# Drosophila melanogaster Cap-D2 (Condensin complex subunit 1)

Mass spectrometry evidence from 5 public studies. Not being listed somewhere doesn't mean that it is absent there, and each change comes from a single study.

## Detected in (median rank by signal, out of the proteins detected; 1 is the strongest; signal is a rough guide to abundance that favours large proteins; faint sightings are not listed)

- S2R+ cells; #960 of 4200 (1 study)
- embryo; #920 of 1600 (1 study)
- testis; #3800 of 5700 (1 study)

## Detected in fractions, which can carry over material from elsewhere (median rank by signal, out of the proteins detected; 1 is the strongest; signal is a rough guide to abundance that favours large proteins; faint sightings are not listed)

- Kc167 cells, nucleus; #840 of 3600 (1 study)

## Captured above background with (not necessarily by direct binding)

- oligo-dT polyA+ RNA pull-downs from Drosophila S2 cells; formaldehyde crosslinked vs non-crosslinked: 12x (n=3)